At1g64840 (F-box/kelch-repeat protein At1g64840), Arabidopsis thaliana [Q9XIR1]

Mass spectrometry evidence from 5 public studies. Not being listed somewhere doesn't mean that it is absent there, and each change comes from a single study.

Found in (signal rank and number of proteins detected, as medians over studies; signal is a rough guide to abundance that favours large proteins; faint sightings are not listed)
root	no. 3200 of 7300 (2 studies, 2400 to 4100)
seed	no. 3900 of 7800 (1 study)

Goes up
Cvi-0 vs Col-0, imbibed seeds, polysomal fraction [seeds of Arabidopsis thaliana accession Cvi-0 vs seeds of Arabidopsis thaliana accession Col-0]: 3x (n=3)
carbon starvation vs control with carbon, in atg7 knockout [Arabidopsis thaliana plants]: 3.2x (n=4)